Title: Tc00.1047053508919.50 (Inosine/uridine-preferring nucleoside hydrolase domain-containing protein), Trypanosoma cruzi

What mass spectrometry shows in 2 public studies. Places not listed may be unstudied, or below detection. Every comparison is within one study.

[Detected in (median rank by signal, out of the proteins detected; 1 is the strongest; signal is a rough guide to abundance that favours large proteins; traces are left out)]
cultured cells (Trypanosoma cruzi with Rattus norvegicus) | rank 1200 of 3100 (1 study)
cultured cells | rank 1900 of 3200 (1 study)
epimastigotes | rank 3800 of 7500 (1 study)

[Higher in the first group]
metacyclic trypomastigotes vs epimastigotes, in Trypanosoma cruzi Sylvio X10 metacyclic trypomastigotes purified from culture vs Trypanosoma cruzi Sylvio X10 epimastigotes from axenic culture: 1.5× (n=4)
amastigotes vs epimastigotes, in Trypanosoma cruzi Sylvio X10 amastigotes purified from infected H9-C2 cardiomyocyte cultures vs Trypanosoma cruzi Sylvio X10 epimastigotes from axenic culture: 3× (n=4)

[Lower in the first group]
amastigote vs epimastigote stage, in Trypanosoma cruzi CL Brener parasites: 9.4× (n=8)